Title: PF3D7_0309800 – YTH domain-containing protein, putative, Plasmodium falciparum [O77335]

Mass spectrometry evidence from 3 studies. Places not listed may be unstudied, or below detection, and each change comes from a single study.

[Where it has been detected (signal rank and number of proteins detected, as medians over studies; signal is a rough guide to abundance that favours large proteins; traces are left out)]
asexual blood stage (Plasmodium falciparum with Homo sapiens); rank 2200 of 5900 (1 study)
cultured cells; rank 1800 of 3800 (2 studies, 1800 to 1900)
gametocytes; rank 2400 of 4300 (1 study)

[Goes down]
DPL deletion vs wild type, day 6 [Plasmodium falciparum IGP2 gametocytes in cultured human red blood cells]: 1.9x (n=4)
DPL deletion vs wild type, day 9 [Plasmodium falciparum IGP2 gametocytes in cultured human red blood cells]: 1.6x (n=4)